# Helicobacter pylori Transcription termination/antitermination protein NusG (nusG)

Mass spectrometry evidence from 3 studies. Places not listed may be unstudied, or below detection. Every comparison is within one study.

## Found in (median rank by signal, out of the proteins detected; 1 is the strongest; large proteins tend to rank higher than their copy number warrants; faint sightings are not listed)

  cultured cells | no. 220 of 1100 (3 studies, 180 to 500)

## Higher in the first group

  trypsin shaving vs no trypsin, 10 min, unfixed cells, in shaving supernatant of live Helicobacter pylori strain J99 cells: 2.9x (n=4)
  trypsin shaving vs no trypsin, 20 min, unfixed cells, in shaving supernatant of live Helicobacter pylori strain J99 cells: 3.2x (n=4)
  trypsin shaving vs no trypsin, 30 min, unfixed cells, in shaving supernatant of live Helicobacter pylori strain J99 cells: 5.2x (n=4)
  trypsin shaving vs no trypsin, 10 min, PFA-fixed cells, in shaving supernatant of live Helicobacter pylori strain J99 cells: 1.6x (n=4)
  trypsin shaving vs no trypsin, 30 min, PFA-fixed cells, in shaving supernatant of live Helicobacter pylori strain J99 cells: 2.2x (n=4)